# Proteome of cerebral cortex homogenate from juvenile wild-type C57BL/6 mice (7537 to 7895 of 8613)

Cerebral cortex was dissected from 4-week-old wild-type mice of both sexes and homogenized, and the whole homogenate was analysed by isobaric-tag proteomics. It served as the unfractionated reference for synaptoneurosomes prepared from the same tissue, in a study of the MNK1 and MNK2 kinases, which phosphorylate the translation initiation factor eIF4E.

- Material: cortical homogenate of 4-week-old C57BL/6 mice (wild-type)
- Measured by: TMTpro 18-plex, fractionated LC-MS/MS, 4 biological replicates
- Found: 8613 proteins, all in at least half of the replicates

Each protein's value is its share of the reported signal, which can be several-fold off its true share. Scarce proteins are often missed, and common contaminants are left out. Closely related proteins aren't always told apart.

rank	gene	accession	amount (ppm)	seen in
7537	Rnf11	Q9QYK7	7.4	4/4
7538	Rab3il1	Q8VDV3	7.4	4/4
7539	Gpat3	Q8C0N2	7.4	4/4
7540	Ypel5	P62700	7.4	4/4
7541	Vav1	P27870	7.4	4/4
7542	Rbm34	Q8C5L7	7.3	4/4
7543	Cebpz	A0A0R4J046	7.3	4/4
7544	Retsat	Q64FW2	7.3	4/4
7545	Nbr1	P97432	7.3	4/4
7546	Trim23	Q8BGX0	7.3	4/4
7547	Mgat3	Q10470	7.3	4/4
7548	Tasor2	Q5DTT3	7.3	4/4
7549	Ormdl2	Q9CQZ0	7.3	2/4
7550	Igfbp6	P47880	7.3	4/4
7551	Lrif1	Q8CDD9	7.3	4/4
7552	Slc39a14	Q75N73	7.3	4/4
7553	Ddx54	Q8K4L0	7.3	4/4
7554	Rpl22l1	Q9D7S7	7.3	4/4
7555	Znf668	Q8K2R5	7.3	4/4
7556	Mest	Q07646	7.3	2/4
7557	Gvin1	Q80SU7	7.3	4/4
7558	Cgref1	Q8R1U2	7.2	4/4
7559	Zdhhc6	Q9CPV7	7.2	4/4
7560	Grb14	Q9JLM9	7.2	4/4
7561	Taf10	Q8K0H5	7.2	4/4
7562	Klhl36	Q8R124	7.2	4/4
7563	Rab13	Q9DD03	7.2	4/4
7564	Tro	Q6DIC6	7.2	4/4
7565	Rigi	Q6Q899	7.2	4/4
7566	Yipf3	Q3UDR8	7.2	4/4
7567	Mpv17l2	Q8VIK2	7.2	4/4
7568	Kat2a	Q9JHD2	7.2	4/4
7569	Sp3	O70494	7.2	4/4
7570	Mettl14	Q3UIK4	7.2	4/4
7571	Mnat1	P51949	7.2	4/4
7572	Mthfsd	D3Z0Q4	7.2	2/4
7573	Akap13	E9Q394	7.2	4/4
7574	Hmcn1	D3YXG0	7.2	4/4
7575	Tmem97	Q8VD00	7.2	4/4
7576	Mrpl52	Q9D0Y8	7.2	4/4
7577	Aptx	Q7TQC5	7.2	4/4
7578	Wdfy2	Q8BUB4	7.2	4/4
7579	Rrm1	P07742	7.2	4/4
7580	Kcnh2	O35219	7.2	4/4
7581	Kcns2	O35174	7.2	4/4
7582	Afap1l2	Q5DTU0	7.1	4/4
7583	Lsr	Q99KG5	7.1	4/4
7584	Plekhm3	Q8BM47	7.1	2/4
7585	Zbtb16	Q3UQ17	7.1	4/4
7586	Fadd	Q61160	7.1	4/4
7587	Tef	Q9JLC6	7.1	4/4
7588	Saal1	Q9D2C2	7.1	4/4
7589	Poglut3	G5E897	7.1	4/4
7590	Plpp1	Q61469	7.1	4/4
7591	Nras	P08556	7.1	4/4
7592	Crocc2	F6XLV1	7.1	4/4
7593	Brd7	O88665	7.1	4/4
7594	Glra3/Glra4	Q91XP5	7.1	4/4
7595	Zbtb38	F6Z595	7.1	4/4
7596	Lipa	Q9Z0M5	7.1	4/4
7597	Ndst1	Q3UHN9	7.1	2/4
7598	Zfx/Znf711/Zfy2/…	P17012	7.1	4/4
7599	Fam8a1	Q3URQ4	7	4/4
7600	Pde7b	Q9QXQ1	7	4/4
7601	Antxr1	Q9CZ52	7	4/4
7602	Znf414	Q9DCK4	7	4/4
7603	Urb2	E9Q7L1	7	4/4
7604	Gpr176	Q80WT4	7	4/4
7605	Creg2	Q8BGC9	7	4/4
7606	Tmem127	Q8BGP5	7	4/4
7607	Zfyve21	Q8VCM3	7	4/4
7608	Zkscan1	Q8BGS3	7	4/4
7609	Atpsckmt	Q9D1Z3	7	4/4
7610	Ranbp17	Q99NF8	7	4/4
7611	Bhlhe23/Bhlhe22	Q8BGW3	7	4/4
7612	Pik3ip1	Q7TMJ8	7	4/4
7613	Ccdc32	Q8BS39	7	4/4
7614	Slc30a7	Q9JKN1	7	4/4
7615	Hkdc1	Q91W97	7	4/4
7616	Ubiad1	Q9DC60	7	4/4
7617	Sqle	P52019	6.9	4/4
7618	Dnajc18	Q9CZJ9	6.9	4/4
7619	Rnaset2b/Rnaset2a	C0HKG6	6.9	4/4
7620	Asb6	Q91ZU1	6.9	4/4
7621	Pid1	Q3UBG2	6.9	4/4
7622	Ngp	O08692	6.9	4/4
7623	Hpf1	Q8CFE2	6.9	2/4
7624	Neu2	Q9JMH3	6.9	4/4
7625	Cd55/Cd55b	Q61475	6.9	4/4
7626	Samd8	Q9DA37	6.8	4/4
7627	Kcnmb4	Q9JIN6	6.8	4/4
7628	Mcrs1	Q99L90	6.8	4/4
7629	Tsen15	Q8R3W5	6.8	2/4
7630	Rbks	Q8R1Q9	6.8	4/4
7631	Dgcr2	P98154	6.8	4/4
7632	Mrpl35	Q9CQL6	6.8	4/4
7633	Pecr	Q99MZ7	6.8	4/4
7634	Pwwp3a	Q6DID5	6.8	4/4
7635	Gtpbp2	Q3UJK4	6.8	4/4
7636	Znf740	Q6NZQ6	6.7	2/4
7637	Rnaseh2a	Q9CWY8	6.7	4/4
7638	Dohh	Q99LN9	6.7	4/4
7639	Klhl15	A2AAX3	6.7	2/4
7640	Casp8	O89110	6.7	4/4
7641	Ppie	Q9QZH3	6.7	4/4
7642	Tepsin	Q3U3N6	6.7	4/4
7643	Olfml3	Q8BK62	6.7	4/4
7644	Lpl	P11152	6.7	2/4
7645	Cwc25	Q9DBF7	6.7	4/4
7646	Efcab14	Q8BGQ6	6.7	4/4
7647	Rab5if	Q9CQT9	6.7	4/4
7648	Cxxc1	Q9CWW7	6.7	4/4
7649	Med6	Q921D4	6.7	4/4
7650	Cav2	Q9WVC3	6.7	2/4
7651	Gmeb1	Q9JL60	6.7	4/4
7652	Txnip	Q8BG60	6.7	4/4
7653	Gdpd2	Q9ESM6	6.7	4/4
7654	Kif16b	B1AVY7	6.7	2/4
7655	Oprl1	P35377	6.7	4/4
7656	Nhlrc3	Q8CCH2	6.6	4/4
7657	Zfp91	Q62511	6.6	4/4
7658	Pigu	Q8K358	6.6	4/4
7659	Chlsn	Q9CXL3	6.6	4/4
7660	Zfand5	O88878	6.6	4/4
7661	Nol10	Q5RJG1	6.6	4/4
7662	Fam118a	Q91YN1	6.6	4/4
7663	Nicn1	Q9CQM0	6.6	4/4
7664	Jmjd6	Q9ERI5	6.6	4/4
7665	Gabrg1	Q9R0Y8	6.6	4/4
7666	Dusp12	Q9D0T2	6.6	2/4
7667	Sdhaf3	Q8BQU3	6.6	4/4
7668	Emp2	O88662	6.6	4/4
7669	Tgfb1i1	Q62219	6.6	4/4
7670	Srcap	A0A087WNX7	6.6	4/4
7671	Zdhhc14	Q8BQQ1	6.6	4/4
7672	Tmem59l	Q7TNI2	6.6	4/4
7673	Grk5	Q8VEB1	6.5	4/4
7674	Ankmy1	Q8C0W1	6.5	4/4
7675	Igfbp4	P47879	6.5	4/4
7676	Tmem200c	J3QK46	6.5	4/4
7677	Mzt2	Q9CQ25	6.5	4/4
7678	Tmem132c	Q8CEF9	6.5	4/4
7679	Shprh	Q7TPQ3	6.5	4/4
7680	Actr8	Q8R2S9	6.5	2/4
7681	Mcm4	P49717	6.5	4/4
7682	Zbtb18	Q9WUK6	6.5	4/4
7683	Srfbp1	Q9CZ91	6.5	2/4
7684	Usp6nl	Q80XC3	6.5	4/4
7685	Mfsd3	Q5U419	6.5	4/4
7686	Plek	Q9JHK5	6.5	4/4
7687	Ctdspl2	Q8BG15	6.4	4/4
7688	Rpp14	J3QMX0	6.4	4/4
7689	Ncf1	Q09014	6.4	4/4
7690	Gtpbp3	Q923K4	6.4	4/4
7691	Minar2	Q8C4X7	6.4	4/4
7692	Tmem115	Q9WUH1	6.4	4/4
7693	Megf10	Q6DIB5	6.4	4/4
7694	Gatad2a	Q8CHY6	6.4	4/4
7695	Q9D7E4	Q9D7E4	6.4	4/4
7696	Frmd6	Q8C0V9	6.4	2/4
7697	Spock3	Q8BKV0	6.4	4/4
7698	Ganc	Q8BVW0	6.4	4/4
7699	Ebag9	Q9D0V7	6.4	4/4
7700	Ap4s1	Q9WVL1	6.4	4/4
7701	Pagr1a	Q99L02	6.4	2/4
7702	Rft1	Q8C3B8	6.3	4/4
7703	Dnajc25	A2ALW5	6.3	4/4
7704	Atxn7l3b	Q3UD01	6.3	4/4
7705	Ephx4	Q6IE26	6.3	4/4
7706	Klhdc10	Q6PAR0	6.3	4/4
7707	Ankrd45	Q810N6	6.3	4/4
7708	Egr3	P43300	6.3	4/4
7709	Moap1	Q9ERH6	6.3	4/4
7710	Gng10	Q9CXP8	6.3	4/4
7711	Dpm3	Q9D1Q4	6.3	4/4
7712	Ss18	Q62280	6.3	4/4
7713	Usf1	Q61069	6.3	4/4
7714	Tnfaip3	Q60769	6.3	4/4
7715	Tram1l1	Q8QZR0	6.3	4/4
7716	Fbxw2	Q60584	6.3	4/4
7717	Samd1	D3YXK1	6.3	2/4
7718	Trpm7	Q923J1	6.3	4/4
7719	Antkmt	Q501J2	6.3	4/4
7720	Atad2b	E9Q166	6.2	4/4
7721	Gm45062	E0CZ38	6.2	4/4
7722	Kctd5	Q8VC57	6.2	4/4
7723	Mturn	Q8CGA4	6.2	4/4
7724	Qpct	Q9CYK2	6.2	4/4
7725	Tmem131	O70472	6.2	4/4
7726	Gtf2h2	Q9JIB4	6.2	2/4
7727	Pcdhb21	Q91V48	6.2	4/4
7728	Pnpla7	A2AJ88	6.2	4/4
7729	Paat	Q9D2Q3	6.2	4/4
7730	Atf7ip	Q7TT18	6.2	4/4
7731	Ddx51	Q6P9R1	6.2	4/4
7732	Uhmk1	P97343	6.2	4/4
7733	Taf5l	Q91WQ5	6.2	4/4
7734	Ly6e	Q64253	6.2	4/4
7735	Rnasel	Q05921	6.2	4/4
7736	Stat6	P52633	6.2	4/4
7737	Pcdhga9	Q91XX9	6.1	2/4
7738	Smim26	Q3V460	6.1	4/4
7739	Cggbp1	Q8BHG9	6.1	2/4
7740	Hif1an	Q8BLR9	6.1	4/4
7741	Pofut1	Q91ZW2	6.1	4/4
7742	Plod3	Q9R0E1	6.1	4/4
7743	Rel	P15307	6.1	4/4
7744	Postn	Q62009	6.1	4/4
7745	Myo1f	P70248	6.1	4/4
7746	Aar2	Q9D2V5	6.1	4/4
7747	Ankzf1	Q80UU1	6.1	4/4
7748	Ctnna3	Q65CL1	6.1	4/4
7749	Pou6f1	Q07916	6.1	4/4
7750	Gpr22	Q8BZL4	6.1	4/4
7751	Eml3	Q8VC03	6.1	4/4
7752	Mfsd2a	Q9DA75	6.1	4/4
7753	Rif1	Q6PR54	6.1	4/4
7754	Stard3nl	Q9DCI3	6.1	4/4
7755	Tpbgl	Q8C013	6.1	4/4
7756	Serpina3n	Q91WP6	6.1	4/4
7757	Dennd1b	Q3U1T9	6.1	4/4
7758	Ppp1r14b	Q62084	6	4/4
7759	Ttc9c	Q810A3	6	4/4
7760	Txndc16	Q7TN22	6	4/4
7761	Zfp362	B1ASA5	6	4/4
7762	Fbh1	Q8K2I9	6	4/4
7763	Med17	Q8VCD5	6	4/4
7764	Anapc13	Q8R034	6	4/4
7765	Toe1	Q9D2E2	6	4/4
7766	Slc35d3	Q8BGF8	6	4/4
7767	Sema4g	Q9WUH7	6	4/4
7768	Tomm7	Q9D173	6	4/4
7769	Epn3	Q91W69	6	4/4
7770	Ccser1	Q8C0C4	5.9	4/4
7771	Pomt2	Q8BGQ4	5.9	4/4
7772	Rnf149	Q3U2C5	5.9	4/4
7773	Slco2b1	Q8BXB6	5.9	4/4
7774	Mllt6	B1AR09	5.9	4/4
7775	Atf2	P16951	5.9	4/4
7776	Slc66a2	Q80XM9	5.9	4/4
7777	Carnmt1	Q80UY1	5.9	4/4
7778	Nalf1	Q8CCS2	5.9	2/4
7779	Zc3h12b	G3X9I7	5.9	4/4
7780	Manbal	Q9D8X0	5.9	4/4
7781	Btd	Q8CIF4	5.9	4/4
7782	Eed	Q921E6	5.9	4/4
7783	Gps2	Q921N8	5.9	4/4
7784	S100a5	P63084	5.8	2/4
7785	Noc4l	Q8BHY2	5.8	4/4
7786	Nfic	P70255	5.8	2/4
7787	Mettl16	Q9CQG2	5.8	4/4
7788	Slc38a10	Q5I012	5.8	4/4
7789	Cys1	A0A0R4J216	5.8	4/4
7790	Mrps18b	Q99N84	5.8	4/4
7791	Mrfap1	Q9CQL7	5.8	2/4
7792	Fzd2	Q9JIP6	5.8	4/4
7793	Utp6	Q8VCY6	5.8	4/4
7794	Slco1a6	Q99J94	5.8	4/4
7795	Ccdc92b	Q5SUE3	5.8	4/4
7796	Natd1	Q9DBW3	5.8	4/4
7797	Tsc22d4	Q9EQN3	5.8	4/4
7798	Oprm1	P42866	5.8	4/4
7799	Ntsr2	P70310	5.8	4/4
7800	Pm20d1	Q8C165	5.8	4/4
7801	Vkorc1	Q9CRC0	5.8	4/4
7802	Dtnbp1	Q91WZ8	5.8	4/4
7803	Malsu1	Q9CWV0	5.8	4/4
7804	Sft2d2	Q8VD57	5.8	4/4
7805	Shisa4	Q8CA71	5.7	4/4
7806	Togaram1	Q6A070	5.7	4/4
7807	Manea	Q6NXH2	5.7	4/4
7808	Lhfpl3	Q9CTN8	5.7	4/4
7809	Dcaf13	Q6PAC3	5.7	4/4
7810	Yrdc	Q3U5F4	5.7	4/4
7811	Eif2ak3	Q9Z2B5	5.7	4/4
7812	Sfxn4	Q925N1	5.7	4/4
7813	Stab1	Q8R4Y4	5.7	4/4
7814	Erbb3	Q61526	5.7	4/4
7815	Chchd5	Q9CQP3	5.7	4/4
7816	Cln8	Q9QUK3	5.7	4/4
7817	Metap1d	Q9CPW9	5.7	4/4
7818	Frzb	P97401	5.7	2/4
7819	Tm9sf1	Q9DBU0	5.7	4/4
7820	Tbc1d12	Q6A039	5.7	4/4
7821	Rnf146	Q9CZW6	5.7	4/4
7822	Pde7a	P70453	5.7	4/4
7823	Crtc2	Q3U182	5.7	4/4
7824	Prdm2	A2A7B5	5.6	4/4
7825	Slc17a8	Q8BFU8	5.6	4/4
7826	Pnoc	Q64387	5.6	4/4
7827	Unc93b1	Q8VCW4	5.6	4/4
7828	C4b	P01029	5.6	4/4
7829	Mafg/Mafk	O54790	5.6	4/4
7830	Ctdsp1	P58466	5.6	4/4
7831	Wdr75	Q3U821	5.6	4/4
7832	Zfyve16	Q80U44	5.6	4/4
7833	Slco1a4	Q9EP96	5.6	4/4
7834	Pla2g4a	P47713	5.6	2/4
7835	Vav2	Q60992	5.6	4/4
7836	Tes	P47226	5.6	4/4
7837	Gkap1	Q9JMB0	5.6	4/4
7838	Fmc1	Q9CR13	5.6	2/4
7839	Casq2	O09161	5.6	4/4
7840	Ext2	P70428	5.6	4/4
7841	Ell	O08856	5.5	2/4
7842	Ocln	Q61146	5.5	4/4
7843	Bivm	Q8CBX9	5.5	4/4
7844	Kcnk4	O88454	5.5	4/4
7845	Tram1	Q91V04	5.5	4/4
7846	Fv1	P70213	5.5	4/4
7847	Tmem38b	Q9DAV9	5.5	4/4
7848	Gtpbp8	Q9CY28	5.5	4/4
7849	Nrg3	O35181	5.5	4/4
7850	Nob1	Q8BW10	5.5	4/4
7851	Man2a1	P27046	5.5	4/4
7852	Smim20	D3Z7Q2	5.5	4/4
7853	Nol11	Q8BJW5	5.5	4/4
7854	Lratd2	D3YXJ5	5.5	4/4
7855	Snx8	Q8CFD4	5.5	2/4
7856	Mfsd5	Q921Y4	5.5	2/4
7857	Cby1	Q9D1C2	5.5	4/4
7858	Mcfd2	Q8K5B2	5.5	4/4
7859	Znf22	Q9ERU3	5.5	4/4
7860	Vamp8	O70404	5.5	4/4
7861	Arg2	O08691	5.5	4/4
7862	Neu3	Q9JMH7	5.5	4/4
7863	Tceal1	Q921P9	5.5	4/4
7864	Ndn	P25233	5.4	4/4
7865	Cd63	P41731	5.4	4/4
7866	Gtpbp10	Q8K013	5.4	4/4
7867	Bst2	Q8R2Q8	5.4	2/4
7868	Crtc3	Q91X84	5.4	4/4
7869	Cenpa	O35216	5.4	4/4
7870	Tmem248	Q3TBN1	5.4	2/4
7871	Prr3	Q811B5	5.4	4/4
7872	Plcd4	Q8K3R3	5.4	4/4
7873	Cmtm6	Q9CZ69	5.4	2/4
7874	Selplg	Q62170	5.4	4/4
7875	Slc2a6	Q3UDF0	5.4	4/4
7876	Nat1	P50294	5.4	4/4
7877	Stxbp4	Q9WV89	5.4	4/4
7878	Hmga2	P52927	5.4	4/4
7879	Nop9	Q8BMC4	5.4	4/4
7880	Anks3	Q9CZK6	5.4	4/4
7881	Fam135a	Q6NS59	5.4	4/4
7882	Casp6	O08738	5.3	4/4
7883	Atp7a	Q64430	5.3	4/4
7884	Trpc3	Q9QZC1	5.3	2/4
7885	Thsd7b	Q6P4U0	5.3	4/4
7886	Nopchap1	Q9CX66	5.3	4/4
7887	Slc25a26	Q5U680	5.3	4/4
7888	Pcdhga4	Q91XY4	5.3	2/4
7889	Gm49416	Q9D937	5.3	4/4
7890	Ctdnep1	Q3TP92	5.3	4/4
7891	Tbc1d8	Q9Z1A9	5.3	4/4
7892	BC004004	Q99KU6	5.3	4/4
7893	Bmal1	Q9WTL8	5.3	4/4
7894	Setd1a	E9PYH6	5.3	2/4
7895	P2rx4	Q9JJX6	5.3	2/4